Subcellular compartment assignments of proteins in untreated human HCT116 colon carcinoma cells

Mock-treated human HCT116 colon cancer cells, which served as controls for a DNA damage experiment with etoposide, were separated into cytoplasmic, nuclear and nucleolar fractions. SILAC-labelled proteins were quantified by mass spectrometry, and each protein was assigned to the compartment where it was mainly found.

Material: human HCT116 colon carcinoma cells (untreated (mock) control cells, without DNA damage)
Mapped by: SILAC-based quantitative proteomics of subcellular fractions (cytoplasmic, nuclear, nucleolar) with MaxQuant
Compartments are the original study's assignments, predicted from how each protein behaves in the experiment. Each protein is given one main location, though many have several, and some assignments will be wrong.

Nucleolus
DDX21, Nucleolar RNA helicase 2
DDX24, ATP-dependent RNA helicase DDX24
DDX47, Probable ATP-dependent RNA helicase DDX47
DDX54, ATP-dependent RNA helicase DDX54
DDX56, Probable ATP-dependent RNA helicase DDX56
DKC1, H/ACA ribonucleoprotein complex subunit DKC1
EMG1, Ribosomal RNA small subunit methyltransferase NEP1
EXOSC1, Exosome complex component CSL4
EXOSC10, Exosome complex component 10
EXOSC4, Exosome complex component RRP41
EXOSC5, Exosome complex component RRP46
EXOSC9, Exosome complex component RRP45
ILF2, Interleukin enhancer-binding factor 2
IMP3, U3 small nucleolar ribonucleoprotein protein IMP3
IMP4, U3 small nucleolar ribonucleoprotein protein IMP4
KRR1, KRR1 small subunit processome component homolog
LYAR, Cell growth-regulating nucleolar protein
MPHOSPH10, U3 small nucleolar ribonucleoprotein protein MPP10
MYBBP1A, Myb-binding protein 1A
NCL, Nucleolin
NGDN, Neuroguidin
NHP2, H/ACA ribonucleoprotein complex subunit 2
NIFK, MKI67 FHA domain-interacting nucleolar phosphoprotein
NOL6, Nucleolar protein 6
NOL8, Nucleolar protein 8
NOLC1, Nucleolar and coiled-body phosphoprotein 1
NOM1, Nucleolar MIF4G domain-containing protein 1
NOP10, H/ACA ribonucleoprotein complex subunit 3
NOP14, Nucleolar protein 14
NOP2, 28S rRNA (cytosine(4447)-C(5))-methyltransferase
NOP56, Nucleolar protein 56
NOP58, Nucleolar protein 58
NPM1, Nucleophosmin
NSUN2, RNA cytosine C(5)-methyltransferase NSUN2
PARP1, Poly [ADP-ribose] polymerase 1
PES1, Pescadillo homolog
PNO1, RNA-binding protein PNO1
POLR1A, DNA-directed RNA polymerase I subunit RPA1
POLR1C, DNA-directed RNA polymerases I and III subunit RPAC1
POLR1G, DNA-directed RNA polymerase I subunit RPA34
POP1, Ribonucleases P/MRP protein subunit POP1
PTBP1, Polypyrimidine tract-binding protein 1
RCL1, RNA 3'-terminal phosphate cyclase-like protein
REXO4, RNA exonuclease 4
RPF1, Ribosome production factor 1
RPL11, Large ribosomal subunit protein uL5
RPL3, Large ribosomal subunit protein uL3
RPL35, Large ribosomal subunit protein uL29  UniProt's location: cytoplasm
RPL36, Large ribosomal subunit protein eL36  UniProt's location: cytoplasm and cytosol
RPP30, Ribonuclease P protein subunit p30
RPS19, Small ribosomal subunit protein eS19
RPS7, Small ribosomal subunit protein eS7
RRP1, Ribosomal RNA processing protein 1 homolog A
RRP9, U3 small nucleolar RNA-interacting protein 2
SENP3, Sentrin-specific protease 3
SNRNP40, U5 small nuclear ribonucleoprotein 40 kDa protein
SRP68, Signal recognition particle subunit SRP68
TBL3, Transducin beta-like protein 3
UBTF, Nucleolar transcription factor 1
URB1, Nucleolar pre-ribosomal-associated protein 1
UTP14A, U3 small nucleolar RNA-associated protein 14 homolog A
UTP18, U3 small nucleolar RNA-associated protein 18 homolog
UTP3, Something about silencing protein 10
UTP4, U3 small nucleolar RNA-associated protein 4 homolog
WDR36, WD repeat-containing protein 36
WRN, Bifunctional 3'-5' exonuclease/ATP-dependent helicase WRN
XRN2, 5'-3' exoribonuclease 2

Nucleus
AATF, Protein AATF
ABT1, Activator of basal transcription 1
ACTN4, Alpha-actinin-4
ADRM1, Proteasomal ubiquitin receptor ADRM1
AHNAK, Neuroblast differentiation-associated protein AHNAK
ANP32A, Acidic leucine-rich nuclear phosphoprotein 32 family member A
ANP32E, Acidic leucine-rich nuclear phosphoprotein 32 family member E
ANXA11, Annexin A11
APEX1, DNA repair nuclease/redox regulator APEX1
BCCIP, BRCA2 and CDKN1A-interacting protein
BCLAF1, Bcl-2-associated transcription factor 1
BLMH, Bleomycin hydrolase  UniProt's location: cytoplasm and cytoplasmic granule
BMS1, Ribosome biogenesis protein BMS1 homolog
BOP1, Ribosome biogenesis protein BOP1
CAND1, Cullin-associated NEDD8-dissociated protein 1
CARM1, Histone-arginine methyltransferase CARM1
CBFB, Core-binding factor subunit beta
CBX1, Chromobox protein homolog 1
CBX3, Chromobox protein homolog 3
CCAR2, Cell cycle and apoptosis regulator protein 2
CDK1, Cyclin-dependent kinase 1
CEBPZ, CCAAT/enhancer-binding protein zeta
CFL1, Cofilin-1
CHD4, Chromodomain-helicase-DNA-binding protein 4
CLIC1, Chloride intracellular channel protein 1
CPSF1, Cleavage and polyadenylation specificity factor subunit 1
CPSF6, Cleavage and polyadenylation specificity factor subunit 6
CSE1L, Exportin-2
CTNNB1, Catenin beta-1
CYFIP2, Cytoplasmic FMR1-interacting protein 2
DDX17, Probable ATP-dependent RNA helicase DDX17
DDX39A, ATP-dependent RNA helicase DDX39A
DDX3X/DDX3Y, ATP-dependent RNA helicase DDX3X
DDX42, ATP-dependent RNA helicase DDX42
DDX5, Probable ATP-dependent RNA helicase DDX5
DDX50, ATP-dependent RNA helicase DDX50
DEK, Protein DEK
DHX15, ATP-dependent RNA helicase DHX15
DHX9, ATP-dependent RNA helicase A
DNMT1, DNA (cytosine-5)-methyltransferase 1
ECPAS, Proteasome adapter and scaffold protein ECM29
EEF1E1, Eukaryotic translation elongation factor 1 epsilon-1
EFTUD2, 116 kDa U5 small nuclear ribonucleoprotein component
EIF3K, Eukaryotic translation initiation factor 3 subunit K
EIF5A/EIF5AL1/EIF5A2, Eukaryotic translation initiation factor 5A-1
EIF6, Eukaryotic translation initiation factor 6
EMD, Emerin
ENO1, Alpha-enolase
EXOSC2, Exosome complex component RRP4
EXOSC3, Exosome complex component RRP40
FBL, rRNA 2'-O-methyltransferase fibrillarin
FEN1, Flap endonuclease 1
FLNA, Filamin-A  UniProt's location: cytoplasm and cell cortex
FUS, RNA-binding protein FUS
G3BP1, Ras GTPase-activating protein-binding protein 1
GEMIN5, Gem-associated protein 5
GNL2, Nucleolar GTP-binding protein 2
GTF2F1, General transcription factor IIF subunit 1
GTF2F2, General transcription factor IIF subunit 2
GTF3C1, General transcription factor 3C polypeptide 1
GTPBP4, GTP-binding protein 4
H2AZ1/H2AZ2, Histone H2A.Z
H3-7, Histone H3-7
H3C1, Histone H3.1
HAT1, Histone acetyltransferase type B catalytic subunit
HDAC2, Histone deacetylase 2
HEL-S-103, Epididymis secretory protein Li 103
HINT1, Adenosine 5'-monophosphoramidase HINT1
HLTF, Helicase-like transcription factor
HMGA1, High mobility group protein HMG-I/HMG-Y
HMGB1, High mobility group protein B1
HMGB2, High mobility group protein B2
HMGB3, High mobility group protein B3
HNRNPA0, Heterogeneous nuclear ribonucleoprotein A0
HNRNPA1, Heterogeneous nuclear ribonucleoprotein A1
HNRNPA2B1, Heterogeneous nuclear ribonucleoproteins A2/B1
HNRNPAB, Heterogeneous nuclear ribonucleoprotein A/B
HNRNPC, Heterogeneous nuclear ribonucleoproteins C1/C2
HNRNPD, Heterogeneous nuclear ribonucleoprotein D0
HNRNPDL, Heterogeneous nuclear ribonucleoprotein D-like
HNRNPF, Heterogeneous nuclear ribonucleoprotein F
HNRNPH1, Heterogeneous nuclear ribonucleoprotein H
HNRNPH2, Heterogeneous nuclear ribonucleoprotein H2
HNRNPH3, Heterogeneous nuclear ribonucleoprotein H3
HNRNPK, Heterogeneous nuclear ribonucleoprotein K
HNRNPL, Heterogeneous nuclear ribonucleoprotein L
HNRNPM, Heterogeneous nuclear ribonucleoprotein M
HNRNPR, Heterogeneous nuclear ribonucleoprotein R
HNRNPUL2, Heterogeneous nuclear ribonucleoprotein U-like protein 2
HP1BP3, Heterochromatin protein 1-binding protein 3
HSP90B1, Endoplasmin  UniProt's location: endoplasmic reticulum and sarcoplasmic reticulum lumen
HSPA4L, Heat shock 70 kDa protein 4L
HSPA5, Endoplasmic reticulum chaperone BiP  UniProt's location: endoplasmic reticulum and melanosome
HUWE1, E3 ubiquitin-protein ligase HUWE1
ILF3, Interleukin enhancer-binding factor 3
IPO4, Importin-4
IPO5, Importin-5
IPO7, Importin-7
KHDRBS1, KH domain-containing, RNA-binding, signal transduction-associated protein 1
KIF5B, Kinesin-1 heavy chain  UniProt's location: cytoplasm and cytoskeleton
KPNA2, Importin subunit alpha-1
KPNA4, Importin subunit alpha-3
KPNB1, Importin subunit beta-1
LGALS3, Galectin-3
LIG1, DNA ligase 1
LIG3, DNA ligase 3
LMNB1, Lamin-B1
LMNB2, Lamin-B2
LRPPRC, Leucine-rich PPR motif-containing protein, mitochondrial
LSM2, U6 snRNA-associated Sm-like protein LSm2
LSM3, U6 snRNA-associated Sm-like protein LSm3
LSM8, U6 snRNA-associated Sm-like protein LSm8
MACROH2A1, Core histone macro-H2A.1
MAGOHB/MAGOH, Protein mago nashi homolog 2
MAT2B, Methionine adenosyltransferase 2 subunit beta
MATR3, Matrin-3
MCM2, DNA replication licensing factor MCM2
MCM3, DNA replication licensing factor MCM3
MCM4, DNA replication licensing factor MCM4
MCM5, DNA replication licensing factor MCM5
MCM6, DNA replication licensing factor MCM6
MCM7, DNA replication licensing factor MCM7
MDN1, Midasin
MMS19, MMS19 nucleotide excision repair protein homolog
MOB1B/MOB1A, MOB kinase activator 1B
MSH2, DNA mismatch repair protein Msh2
MVP, Major vault protein
MYH9, Myosin-9  UniProt's location: cytoplasm and cytoskeleton
MYO6, Unconventional myosin-VI
MYOF, Myoferlin
NAA10, N-alpha-acetyltransferase 10
NAA15, N-alpha-acetyltransferase 15, NatA auxiliary subunit
NAP1L4, Nucleosome assembly protein 1-like 4
NASP, Nuclear autoantigenic sperm protein
NAT10, RNA cytidine acetyltransferase
NCAPD2, Condensin complex subunit 1
NCAPD3, Condensin-2 complex subunit D3
NCBP1, Nuclear cap-binding protein subunit 1
NEDD8, Ubiquitin-like protein NEDD8
NKRF, NF-kappa-B-repressing factor
NME1, Nucleoside diphosphate kinase A
NME2, Nucleoside diphosphate kinase B
NOC2L, Nucleolar complex protein 2 homolog
NOC3L, Nucleolar complex protein 3 homolog
NOL10, Nucleolar protein 10
NONO, Non-POU domain-containing octamer-binding protein
NPLOC4, Nuclear protein localization protein 4 homolog
NSA2, Ribosome biogenesis protein NSA2 homolog
NT5C, 5'(3')-deoxyribonucleotidase, cytosolic type  UniProt's location: cytoplasm
NUDT21, Cleavage and polyadenylation specificity factor subunit 5
NUMA1, Nuclear mitotic apparatus protein 1
NUP107, Nuclear pore complex protein Nup107
NUP160, Nuclear pore complex protein Nup160
NUP205, Nuclear pore complex protein Nup205
NUP93, Nuclear pore complex protein Nup93
NUP98, Nuclear pore complex protein Nup98-Nup96
NUTF2, Nuclear transport factor 2
PA2G4, Proliferation-associated protein 2G4
PAFAH1B1, Platelet-activating factor acetylhydrolase IB subunit beta
PARK7, Parkinson disease protein 7
PARN, Poly(A)-specific ribonuclease PARN
PCBP1, Poly(rC)-binding protein 1
PCBP2, Poly(rC)-binding protein 2
PDCD11, Protein RRP5 homolog
PHB1, Prohibitin 1
PHB2, Prohibitin-2
PIR, Pirin
POLR1B, DNA-directed RNA polymerase I subunit RPA2
POLR2E, DNA-directed RNA polymerases I, II, and III subunit RPABC1
POLR2H, DNA-directed RNA polymerases I, II, and III subunit RPABC3
PPAN, Suppressor of SWI4 1 homolog
PPIA, Peptidyl-prolyl cis-trans isomerase A
PPIH, Peptidyl-prolyl cis-trans isomerase H
PPP2CA/PPP2CB, Serine/threonine-protein phosphatase 2A catalytic subunit alpha isoform
PPP2R1A, Serine/threonine-protein phosphatase 2A 65 kDa regulatory subunit A alpha isoform
PRPF31, U4/U6 small nuclear ribonucleoprotein Prp31
PRPF6, Pre-mRNA-processing factor 6
PRPF8, Pre-mRNA-processing-splicing factor 8
PSMA1, Proteasome subunit alpha type-1
PSMA3, Proteasome subunit alpha type-3
PSMA4, Proteasome subunit alpha type-4
PSMB4, Proteasome subunit beta type-4
PSMC3, 26S proteasome regulatory subunit 6A
PSMC5, 26S proteasome regulatory subunit 8
PSMC6, 26S proteasome regulatory subunit 10B
PSPC1, Paraspeckle component 1
PTGES3, Prostaglandin E synthase 3  UniProt's location: cytoplasm
PTMA, Prothymosin alpha
PWP1, Periodic tryptophan protein 1 homolog
RAB14, Ras-related protein Rab-14  UniProt's location: recycling endosome and early endosome membrane
RAD23B, UV excision repair protein RAD23 homolog B
RAN, GTP-binding nuclear protein Ran
RANBP1, Ran-specific GTPase-activating protein
RANGAP1, Ran GTPase-activating protein 1
RBBP4, Histone-binding protein RBBP4
RBM14, RNA-binding protein 14
RBM39, RNA-binding protein 39
RBM8A, RNA-binding protein 8A
RBMX/RBMXL1, RNA-binding motif protein, X chromosome
RCC1, Regulator of chromosome condensation
RFC5, Replication factor C subunit 5
RPA1, Replication protein A 70 kDa DNA-binding subunit
RPA2, Replication protein A 32 kDa subunit
RPP14, Ribonuclease P protein subunit p14
RPS27A, Ubiquitin-ribosomal protein eS31 fusion protein
RPS6, Small ribosomal subunit protein eS6
RPSA, Small ribosomal subunit protein uS2
RRP1B, Ribosomal RNA processing protein 1 homolog B
RUVBL1, RuvB-like 1
RUVBL2, RuvB-like 2
S100A11, Protein S100-A11
SAE1, SUMO-activating enzyme subunit 1
SAFB, Scaffold attachment factor B1
SAP18, Histone deacetylase complex subunit SAP18
SEPTIN2, Septin-2
SEPTIN7, Septin-7
SET, Protein SET
SF3A3, Splicing factor 3A subunit 3
SF3B1, Splicing factor 3B subunit 1
SF3B2, Splicing factor 3B subunit 2
SF3B3, Splicing factor 3B subunit 3
SF3B5, Splicing factor 3B subunit 5
SMARCA5, SWI/SNF-related matrix-associated actin-dependent regulator of chromatin subfamily A member 5
SMARCC1, SWI/SNF complex subunit SMARCC1
SMC1A, Structural maintenance of chromosomes protein 1A
SMC2, Structural maintenance of chromosomes protein 2
SMC3, Structural maintenance of chromosomes protein 3
SMC4, Structural maintenance of chromosomes protein 4
SND1, Staphylococcal nuclease domain-containing protein 1
SNRNP200, U5 small nuclear ribonucleoprotein 200 kDa helicase
SNRNP70, U1 small nuclear ribonucleoprotein 70 kDa
SNRPA, U1 small nuclear ribonucleoprotein A
SNRPA1, U2 small nuclear ribonucleoprotein A'
SNRPB2, U2 small nuclear ribonucleoprotein B''
SNRPD2, Small nuclear ribonucleoprotein Sm D2
SNRPE, Small nuclear ribonucleoprotein E
SNRPF, Small nuclear ribonucleoprotein F
SOD1, Superoxide dismutase [Cu-Zn]
SRRM1, Serine/arginine repetitive matrix protein 1
SRSF2, Serine/arginine-rich splicing factor 2
SRSF4, Serine/arginine-rich splicing factor 4
SRSF7, Serine/arginine-rich splicing factor 7
STIP1, Stress-induced-phosphoprotein 1
STK39, STE20/SPS1-related proline-alanine-rich protein kinase
STRBP, Spermatid perinuclear RNA-binding protein  UniProt's location: cytoplasm
SUB1, Activated RNA polymerase II transcriptional coactivator p15
SUPT6H, Transcription elongation factor SPT6
SYNCRIP, Heterogeneous nuclear ribonucleoprotein Q
TAGLN2, Transgelin-2
TARDBP, TAR DNA-binding protein 43
TEX10, Testis-expressed protein 10
THRAP3, Thyroid hormone receptor-associated protein 3
TMPO, Lamina-associated polypeptide 2, isoforms beta/gamma
TNPO1, Transportin-1
TNPO2, Transportin-2
TPR, Nucleoprotein TPR
TRA2A, Transformer-2 protein homolog alpha
TRIM28, Transcription intermediary factor 1-beta
TRRAP, Transformation/transcription domain-associated protein
TSN, Translin
U2AF1/U2AF1L4, Splicing factor U2AF 35 kDa subunit
UBE2N/UBE2NL, Ubiquitin-conjugating enzyme E2 N
UBE2V1, Ubiquitin-conjugating enzyme E2 variant 1
USP7, Ubiquitin carboxyl-terminal hydrolase 7
UTP11, Probable U3 small nucleolar RNA-associated protein 11
VCP, Transitional endoplasmic reticulum ATPase
WDR3, WD repeat-containing protein 3
XPO1, Exportin-1
XRCC5, X-ray repair cross-complementing protein 5
XRCC6, X-ray repair cross-complementing protein 6
YBX1, Y-box-binding protein 1
YWHAB, 14-3-3 protein beta/alpha  UniProt's location: cytoplasm and melanosome

Proteins assigned to the nucleolus are largely ribosome biogenesis factors, including the snoRNP protein NHP2, pescadillo (PES1), NOP14, RCL1 and the RNase P/MRP subunit RPP30. Nuclear assignments include the splicing factor RBM39, the cohesin subunit SMC1A, the histone variant macroH2A.1 and the shared RNA polymerase subunit POLR2E. Because the fractions are crude biochemical preparations, some proteins that shuttle between compartments or that contaminate a fraction may be assigned imperfectly.